## Cnot6l (poly(A)-specific ribonuclease), Rattus norvegicus

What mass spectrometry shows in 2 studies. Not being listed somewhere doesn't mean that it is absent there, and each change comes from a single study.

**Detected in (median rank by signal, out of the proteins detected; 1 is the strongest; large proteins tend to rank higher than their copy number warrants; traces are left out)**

  INS-1E cells	rank 3500 of 10000 (1 study)

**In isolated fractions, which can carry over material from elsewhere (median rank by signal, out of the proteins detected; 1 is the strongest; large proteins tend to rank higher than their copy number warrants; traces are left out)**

  INS-1E cells, membranes	rank 2500 of 9300 (1 study)
  INS-1E cells, nucleus	rank 2700 of 9300 (1 study)

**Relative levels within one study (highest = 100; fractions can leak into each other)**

  fractions of INS-1E cells: membranes 100, nucleus 98, whole 69, cytoplasm 33

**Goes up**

  membrane-enriched fraction of rat L6 myoblast cell line differentiated into myotubes; 7-day myotubes vs undifferentiated myoblasts: 1.3x (n=3)

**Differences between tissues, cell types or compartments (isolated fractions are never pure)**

  Rattus norvegicus INS-1E cells; cytoplasm vs total lysate: 2.5x lower (n=3)